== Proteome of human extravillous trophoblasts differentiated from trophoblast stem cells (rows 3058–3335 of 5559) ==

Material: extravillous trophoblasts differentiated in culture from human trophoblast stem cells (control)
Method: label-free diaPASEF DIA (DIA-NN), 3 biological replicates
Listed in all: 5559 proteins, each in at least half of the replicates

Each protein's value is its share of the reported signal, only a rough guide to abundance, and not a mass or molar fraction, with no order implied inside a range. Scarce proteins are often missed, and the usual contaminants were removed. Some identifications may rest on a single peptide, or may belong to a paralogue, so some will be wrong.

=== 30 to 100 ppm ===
ACAA1, 3-ketoacyl-CoA thiolase, peroxisomal [P09110]
ACACB/ACACA, Acetyl-CoA carboxylase 2 [O00763]
ACADS, Short-chain specific acyl-CoA dehydrogenase, mitochondrial [P16219]
ACHE, Acetylcholinesterase [P22303]
ACOT2/ACOT1/ACOT6, Acyl-coenzyme A thioesterase 2, mitochondrial [P49753]
ACTA1, Actin, alpha skeletal muscle [P68133]
ACY1, Aminoacylase-1 [Q03154]
ADAM17, Disintegrin and metalloproteinase domain-containing protein 17 [P78536]
ADAM8, Disintegrin and metalloproteinase domain-containing protein 8 [P78325]
ANGPT4, Angiopoietin-4 [Q9Y264]
APOL2, Apolipoprotein L2 [Q9BQE5]
ARFGEF1, Brefeldin A-inhibited guanine nucleotide-exchange protein 1 [Q9Y6D6]
ARL15, ADP-ribosylation factor-like protein 15 [Q9NXU5]
ARSA, Arylsulfatase A [P15289]
ASL, Argininosuccinate lyase [P04424]
ATG9A, Autophagy-related protein 9A [Q7Z3C6]
ATP11A, Phospholipid-transporting ATPase IH [P98196]
AUP1, Lipid droplet-regulating VLDL assembly factor AUP1 [Q9Y679]
BAIAP2L1, BAR/IMD domain-containing adapter protein 2-like 1 [Q9UHR4]
BCAP29, B-cell receptor-associated protein 29 [Q9UHQ4]
BCL7B/BCL7A/BCL7C, B-cell CLL/lymphoma 7 protein family member B [Q9BQE9]
BCR, Breakpoint cluster region protein [P11274]
BCS1L, Mitochondrial chaperone BCS1 [Q9Y276]
BNIP1, Vesicle transport protein SEC20 [Q12981]
C11orf54, Ester hydrolase C11orf54 [Q9H0W9]
C1GALT1C1, C1GALT1-specific chaperone 1 [Q96EU7]
CARMIL1, F-actin-uncapping protein LRRC16A [Q5VZK9]
CCDC25, Coiled-coil domain-containing protein 25 [Q86WR0]
CCDC51, Mitochondrial potassium channel [Q96ER9]
CCDC90B, Coiled-coil domain-containing protein 90B, mitochondrial [Q9GZT6]
CDCP1, CUB domain-containing protein 1 [Q9H5V8]
CDK16/CDK17, Cyclin-dependent kinase 16 [Q00536]
CDKN1A, Cyclin-dependent kinase inhibitor 1 [P38936]
CERCAM, Inactive glycosyltransferase 25 family member 3 [Q5T4B2]
CFDP1, Craniofacial development protein 1 [Q9UEE9]
CGN, Cingulin [Q9P2M7]
CHID1, Chitinase domain-containing protein 1 [Q9BWS9]
CIAO1, Probable cytosolic iron-sulfur protein assembly protein CIAO1 [O76071]
CISD1, CDGSH iron-sulfur domain-containing protein 1 [Q9NZ45]
CLCN7, H(+)/Cl(-) exchange transporter 7 [P51798]
CLDND1, Claudin domain-containing protein 1 [Q9NY35]
CNEP1R1, Nuclear envelope phosphatase-regulatory subunit 1 [Q8N9A8]
CNOT3, CCR4-NOT transcription complex subunit 3 [O75175]
CNOT9, CCR4-NOT transcription complex subunit 9 [Q92600]
COG2, Conserved oligomeric Golgi complex subunit 2 [Q14746]
COG3, Conserved oligomeric Golgi complex subunit 3 [Q96JB2]
COG5, Conserved oligomeric Golgi complex subunit 5 [Q9UP83]
COL1A2, Collagen alpha-2(I) chain [P08123]
COPS8, COP9 signalosome complex subunit 8 [Q99627]
CRLF3, Cytokine receptor-like factor 3 [Q8IUI8]
CRMP1/DPYSL3/DPYSL2, Dihydropyrimidinase-related protein 1 [Q14194]
CYSTM1, Cysteine-rich and transmembrane domain-containing protein 1 [Q9H1C7]
DCUN1D1, DCN1-like protein 1 [Q96GG9]
DDX41, Probable ATP-dependent RNA helicase DDX41 [Q9UJV9]
DDX49, Probable ATP-dependent RNA helicase DDX49 [Q9Y6V7]
DIP2A/DIP2B, Disco-interacting protein 2 homolog A [Q14689]
DIS3L2, DIS3-like exonuclease 2 [Q8IYB7]
DLG5, Disks large homolog 5 [Q8TDM6]
DNAJB12, DnaJ homolog subfamily B member 12 [Q9NXW2]
DNAJB6/DNAJB2/DNAJB8, DnaJ homolog subfamily B member 6 [O75190]
DNAJC11, DnaJ homolog subfamily C member 11 [Q9NVH1]
DPYSL3/DPYSL2, Dihydropyrimidinase-related protein 3 [Q14195]
DUS3L, tRNA-dihydrouridine(47) synthase [NAD(P)(+)]-like [Q96G46]
DVL1/DVL2/DVL3/…, Segment polarity protein dishevelled homolog DVL-1 [O14640]
ECI2, Enoyl-CoA delta isomerase 2 [O75521]
EEF1A2, Elongation factor 1-alpha 2 [Q05639]
EFCAB3, EF-hand calcium-binding domain-containing protein 3 [Q8N7B9]
EIF1/EIF1B, Eukaryotic translation initiation factor 1 [P41567]
ERI1, 3'-5' exoribonuclease 1 [Q8IV48]
ERLEC1, Endoplasmic reticulum lectin 1 [Q96DZ1]
ERVFRD-1, Syncytin-2 [P60508]
EXOSC5, Exosome complex component RRP46 [Q9NQT4]
EXOSC6, Exosome complex component MTR3 [Q5RKV6]
FHL3, Four and a half LIM domains protein 3 [Q13643]
FOXK1, Forkhead box protein K1 [P85037]
FUCA1, Tissue alpha-L-fucosidase [P04066]
GABARAPL1, Gamma-aminobutyric acid receptor-associated protein-like 1 [Q9H0R8]
GABARAPL2, Gamma-aminobutyric acid receptor-associated protein-like 2 [P60520]
GALNT3, Polypeptide N-acetylgalactosaminyltransferase 3 [Q14435]
GAMT, Guanidinoacetate N-methyltransferase [Q14353]
GEMIN4, Gem-associated protein 4 [P57678]
GEMIN5, Gem-associated protein 5 [Q8TEQ6]
GGA1, ADP-ribosylation factor-binding protein GGA1 [Q9UJY5]
GNG5/GNG5B, Guanine nucleotide-binding protein G(I)/G(S)/G(O) subunit gamma-5 [P63218]
GOLM1, Golgi membrane protein 1 [Q8NBJ4]
GPAT4, Glycerol-3-phosphate acyltransferase 4 [Q86UL3]
GPKOW, G-patch domain and KOW motifs-containing protein [Q92917]
GPN3, GPN-loop GTPase 3 [Q9UHW5]
GTF2B, Transcription initiation factor IIB [Q00403]
GTF3C1, General transcription factor 3C polypeptide 1 [Q12789]
GTF3C5, General transcription factor 3C polypeptide 5 [Q9Y5Q8]
GTPBP4, GTP-binding protein 4 [Q9BZE4]
HBS1L, HBS1-like protein [Q9Y450]
HDDC2, 5'-deoxynucleotidase HDDC2 [Q7Z4H3]
HECTD1, E3 ubiquitin-protein ligase HECTD1 [Q9ULT8]
IBA57, Iron-sulfur cluster assembly factor IBA57, mitochondrial [Q5T440]
ICAM1, Intercellular adhesion molecule 1 [P05362]
IFI30, Gamma-interferon-inducible lysosomal thiol reductase [P13284]
IFIT1, Antiviral innate immune response effector IFIT1 [P09914]
IFNGR1, Interferon gamma receptor 1 [P15260]
IFT27, Intraflagellar transport protein 27 homolog [Q9BW83]
ITCH, E3 ubiquitin-protein ligase Itchy homolog [Q96J02]
ITSN2, Intersectin-2 [Q9NZM3]
JMJD6, Bifunctional arginine demethylase and lysyl-hydroxylase JMJD6 [Q6NYC1]
KCT2, Keratinocyte-associated transmembrane protein 2 [Q8NC54]
KHK, Ketohexokinase [P50053]
KIAA0319L, Dyslexia-associated protein KIAA0319-like protein [Q8IZA0]
KLC2, Kinesin light chain 2 [Q9H0B6]
KLRG2, Killer cell lectin-like receptor subfamily G member 2 [A4D1S0]
KPNA1, Importin subunit alpha-5 [P52294]
KYAT1, Kynurenine--oxoglutarate transaminase 1 [Q16773]
KYNU, Kynureninase [Q16719]
L2HGDH, L-2-hydroxyglutarate dehydrogenase, mitochondrial [Q9H9P8]
LAMTOR2, Ragulator complex protein LAMTOR2 [Q9Y2Q5]
LARP7, La-related protein 7 [Q4G0J3]
LGALS16, Galectin-16 [A8MUM7]
LIG3, DNA ligase 3 [P49916]
LIN7A/LIN7C, Protein lin-7 homolog A [O14910]
LLPH, Protein LLP homolog [Q9BRT6]
LNPEP, Leucyl-cystinyl aminopeptidase [Q9UIQ6]
LRRC40, Leucine-rich repeat-containing protein 40 [Q9H9A6]
LRRC57, Leucine-rich repeat-containing protein 57 [Q8N9N7]
LTN1, E3 ubiquitin-protein ligase listerin [O94822]
LUC7L3, Luc7-like protein 3 [O95232]
MAD1L1, Mitotic spindle assembly checkpoint protein MAD1 [Q9Y6D9]
MAPK8/MAPK9/MAPK10, Mitogen-activated protein kinase 8 [P45983]
MARCHF5, E3 ubiquitin-protein ligase MARCHF5 [Q9NX47]
MAVS, Mitochondrial antiviral-signaling protein [Q7Z434]
MCCC1, Methylcrotonoyl-CoA carboxylase subunit alpha, mitochondrial [Q96RQ3]
MDK, Midkine [P21741]
MFAP1, Microfibrillar-associated protein 1 [P55081]
MFSD12, Major facilitator superfamily domain-containing protein 12 [Q6NUT3]
MIA3, Transport and Golgi organization protein 1 homolog [Q5JRA6]
MICAL2, [F-actin]-monooxygenase MICAL2 [O94851]
MMGT1, ER membrane protein complex subunit 5 [Q8N4V1]
MPI, Mannose-6-phosphate isomerase [P34949]
MPV17, Mitochondrial inner membrane protein Mpv17 [P39210]
MRPL13, Large ribosomal subunit protein uL13m [Q9BYD1]
MRPL51, Large ribosomal subunit protein mL51 [Q4U2R6]
MRPS14, Small ribosomal subunit protein uS14m [O60783]
MRPS17, Small ribosomal subunit protein uS17m [Q9Y2R5]
MRPS30, Large ribosomal subunit protein mL65 [Q9NP92]
MTA3, Metastasis-associated protein MTA3 [Q9BTC8]
MTDH, Protein LYRIC [Q86UE4]
MTPN, Myotrophin [P58546]
MTX2, Metaxin-2 [O75431]
MYO3B, Myosin-IIIb [Q8WXR4]
NAA35, N-alpha-acetyltransferase 35, NatC auxiliary subunit [Q5VZE5]
NAXE, NAD(P)H-hydrate epimerase [Q8NCW5]
NBN, Nibrin [O60934]
NCOA5, Nuclear receptor coactivator 5 [Q9HCD5]
NDRG1, Protein NDRG1 [Q92597]
NDUFA5, NADH dehydrogenase [ubiquinone] 1 alpha subcomplex subunit 5 [Q16718]
NDUFAF1, Complex I intermediate-associated protein 30, mitochondrial [Q9Y375]
NFKB1, Nuclear factor NF-kappa-B p105 subunit [P19838]
NHLRC2, NHL repeat-containing protein 2 [Q8NBF2]
NHP2, H/ACA ribonucleoprotein complex subunit 2 [Q9NX24]
NME3, Nucleoside diphosphate kinase 3 [Q13232]
NPEPL1, Probable aminopeptidase NPEPL1 [Q8NDH3]
NT5DC1, 5'-nucleotidase domain-containing protein 1 [Q5TFE4]
NT5DC3, 5'-nucleotidase domain-containing protein 3 [Q86UY8]
NTPCR, Cancer-related nucleoside-triphosphatase [Q9BSD7]
NUDCD2, NudC domain-containing protein 2 [Q8WVJ2]
NUMA1, Nuclear mitotic apparatus protein 1 [Q14980]
NUP35, Nucleoporin NUP35 [Q8NFH5]
NUP43, Nucleoporin Nup43 [Q8NFH3]
NXT2/NXT1, NTF2-related export protein 2 [Q9NPJ8]
OCLN, Occludin [Q16625]
ODR4, Protein odr-4 homolog [Q5SWX8]
OVCA2, Esterase OVCA2 [Q8WZ82]
PARN, Poly(A)-specific ribonuclease PARN [O95453]
PDF, Peptide deformylase, mitochondrial [Q9HBH1]
PDPR, Pyruvate dehydrogenase phosphatase regulatory subunit, mitochondrial [Q8NCN5]
PFKFB1/PFKFB4, 6-phosphofructo-2-kinase/fructose-2,6-bisphosphatase 1 [P16118]
PGGT1B, Geranylgeranyl transferase type-1 subunit beta [P53609]
PHLDB2, Pleckstrin homology-like domain family B member 2 [Q86SQ0]
PHYH, Phytanoyl-CoA dioxygenase, peroxisomal [O14832]
PIK3R1, Phosphatidylinositol 3-kinase regulatory subunit alpha [P27986]
PIN1, Peptidyl-prolyl cis-trans isomerase NIMA-interacting 1 [Q13526]
PISD, Phosphatidylserine decarboxylase proenzyme, mitochondrial [Q9UG56]
PKHD1L1/CEMIP2, Fibrocystin-L [Q86WI1]
PLBD2, Putative phospholipase B-like 2 [Q8NHP8]
PLP2, Proteolipid protein 2 [Q04941]
PLPP3, Phospholipid phosphatase 3 [O14495]
PLTP, Phospholipid transfer protein [P55058]
PLXND1, Plexin-D1 [Q9Y4D7]
PNPLA6, Patatin-like phospholipase domain-containing protein 6 [Q8IY17]
POGLUT1, Protein O-glucosyltransferase 1 [Q8NBL1]
POLR1D, DNA-directed RNA polymerases I and III subunit RPAC2 [P0DPB6]
POLR2L, DNA-directed RNA polymerases I, II, and III subunit RPABC5 [P62875]
PPP1R10, Serine/threonine-protein phosphatase 1 regulatory subunit 10 [Q96QC0]
PPP2R5A/PPP2R5E, Serine/threonine-protein phosphatase 2A 56 kDa regulatory subunit alpha isoform [Q15172]
PPT1, Palmitoyl-protein thioesterase 1 [P50897]
PRKAB1, 5'-AMP-activated protein kinase subunit beta-1 [Q9Y478]
PRKAG2, 5'-AMP-activated protein kinase subunit gamma-2 [Q9UGJ0]
PRPF38A, Pre-mRNA-splicing factor 38A [Q8NAV1]
PSG2/PSG3/PSG11, Pregnancy-specific beta-1-glycoprotein 2 [P11465]
PSPH, Phosphoserine phosphatase [P78330]
PTGFRN, Prostaglandin F2 receptor negative regulator [Q9P2B2]
PTPN12, Tyrosine-protein phosphatase non-receptor type 12 [Q05209]
PWP1, Periodic tryptophan protein 1 homolog [Q13610]
RAB9A, Ras-related protein Rab-9A [P51151]
RALBP1, RalA-binding protein 1 [Q15311]
RAVER1, Ribonucleoprotein PTB-binding 1 [Q8IY67]
RBM34, RNA-binding protein 34 [P42696]
REEP3, Receptor expression-enhancing protein 3 [Q6NUK4]
RHOT1, Mitochondrial Rho GTPase 1 [Q8IXI2]
RHOT2, Mitochondrial Rho GTPase 2 [Q8IXI1]
RPF2, Ribosome production factor 2 homolog [Q9H7B2]
RPL37, Large ribosomal subunit protein eL37 [P61927]
RRP1, Ribosomal RNA processing protein 1 homolog A [P56182]
RUFY1, RUN and FYVE domain-containing protein 1 [Q96T51]
SCAMP1, Secretory carrier-associated membrane protein 1 [O15126]
SCO2, Protein SCO2 homolog, mitochondrial [O43819]
SCRN2, Secernin-2 [Q96FV2]
SDCBP, Syntenin-1 [O00560]
SF3B4, Splicing factor 3B subunit 4 [Q15427]
SH2D4A, SH2 domain-containing protein 4A [Q9H788]
SIGIRR, Single Ig IL-1-related receptor [Q6IA17]
SLC41A1/SLC41A3/SLC41A2, Solute carrier family 41 member 1 [Q8IVJ1]
SLC4A2, Anion exchange protein 2 [P04920]
SLC7A4, Cationic amino acid transporter 4 [O43246]
SMC4, Structural maintenance of chromosomes protein 4 [Q9NTJ3]
SMYD5, Protein-lysine N-trimethyltransferase SMYD5 [Q6GMV2]
SNX18, Sorting nexin-18 [Q96RF0]
SORBS1, Sorbin and SH3 domain-containing protein 1 [Q9BX66]
SP6, Transcription factor Sp6 [Q3SY56]
SPAG7, Sperm-associated antigen 7 [O75391]
SPARC, SPARC [P09486]
SRSF11, Serine/arginine-rich splicing factor 11 [Q05519]
ST3GAL1, CMP-N-acetylneuraminate-beta-galactosamide-alpha-2,3-sialyltransferase 1 [Q11201]
STAT2, Signal transducer and activator of transcription 2 [P52630]
STAT3, Signal transducer and activator of transcription 3 [P40763]
STK38, Serine/threonine-protein kinase 38 [Q15208]
STX4, Syntaxin-4 [Q12846]
STX6, Syntaxin-6 [O43752]
SULT1A3/SULT1A4/SULT1A1/…, Sulfotransferase 1A3 [P0DMM9]
SUPT16H, FACT complex subunit SPT16 [Q9Y5B9]
SUPT4H1, Transcription elongation factor SPT4 [P63272]
SYNJ2BP, Synaptojanin-2-binding protein [P57105]
TBCD, Tubulin-specific chaperone D [Q9BTW9]
TBL1X/TBL1Y/TBL1XR1, F-box-like/WD repeat-containing protein TBL1X [O60907]
TCAF1, TRPM8 channel-associated factor 1 [Q9Y4C2]
THOC1, THO complex subunit 1 [Q96FV9]
THOC3, THO complex subunit 3 [Q96J01]
TIMM22, Mitochondrial import inner membrane translocase subunit Tim22 [Q9Y584]
TIMMDC1, Complex I assembly factor TIMMDC1, mitochondrial [Q9NPL8]
TM7SF2, Delta(14)-sterol reductase TM7SF2 [O76062]
TMEM106B, Transmembrane protein 106B [Q9NUM4]
TMEM160, Transmembrane protein 160 [Q9NX00]
TMEM40, Transmembrane protein 40 [Q8WWA1]
TOR1A, Torsin-1A [O14656]
TP53RK, EKC/KEOPS complex subunit TP53RK [Q96S44]
TPPP3, Tubulin polymerization-promoting protein family member 3 [Q9BW30]
TRADD, Tumor necrosis factor receptor type 1-associated DEATH domain protein [Q15628]
TRAPPC2L, Trafficking protein particle complex subunit 2-like protein [Q9UL33]
TRAPPC6B, Trafficking protein particle complex subunit 6B [Q86SZ2]
TRIM21, E3 ubiquitin-protein ligase TRIM21 [P19474]
TRIP11, Thyroid receptor-interacting protein 11 [Q15643]
TRIP12, E3 ubiquitin-protein ligase TRIP12 [Q14669]
TRMT112, Multifunctional methyltransferase subunit TRM112-like protein [Q9UI30]
TSR1, Pre-rRNA-processing protein TSR1 homolog [Q2NL82]
TTC7B, Tetratricopeptide repeat protein 7B [Q86TV6]
TXNL4A, Thioredoxin-like protein 4A [P83876]
UBE2J1, Ubiquitin-conjugating enzyme E2 J1 [Q9Y385]
UBIAD1, UbiA prenyltransferase domain-containing protein 1 [Q9Y5Z9]
UBXN7, UBX domain-containing protein 7 [O94888]
VAMP7, Vesicle-associated membrane protein 7 [P51809]
VAV2, Guanine nucleotide exchange factor VAV2 [P52735]
VPS13C, Intermembrane lipid transfer protein VPS13C [Q709C8]
VPS26B, Vacuolar protein sorting-associated protein 26B [Q4G0F5]
XRCC1, DNA repair protein XRCC1 [P18887]
YIPF1, Protein YIPF1 [Q9Y548]
ZC3HAV1L, Zinc finger CCCH-type antiviral protein 1-like [Q96H79]
ZDHHC20, Palmitoyltransferase ZDHHC20 [Q5W0Z9]
ZDHHC3, Palmitoyltransferase ZDHHC3 [Q9NYG2]
ZNF622, Cytoplasmic 60S subunit biogenesis factor ZNF622 [Q969S3]
ZPR1, Zinc finger protein ZPR1 [O75312]